**Compounds in spent culture medium of the cyanobacterium Stanieria cyanosphaera SAG 33.87**

Stanieria cyanosphaera is a unicellular cyanobacterium that reproduces by multiple fission. Supernatant from its culture was concentrated by solid-phase extraction and profiled by LC-MS/MS as part of a native metabolomics screen for compounds that bind chymotrypsin. Names come from matching fragment spectra to reference libraries.

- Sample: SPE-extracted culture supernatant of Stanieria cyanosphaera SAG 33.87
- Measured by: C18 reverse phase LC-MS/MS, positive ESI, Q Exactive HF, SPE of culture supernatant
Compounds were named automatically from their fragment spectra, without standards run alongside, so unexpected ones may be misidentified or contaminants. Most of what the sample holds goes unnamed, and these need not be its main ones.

cyclo(Tyr-Pro); Dihydroactinidiolide; Loliolide; Lumichrome.

The named compounds are the carotenoid-derived norisoprenoids loliolide and dihydroactinidiolide, the riboflavin breakdown product lumichrome, and the cyclic dipeptide cyclo(Tyr-Pro).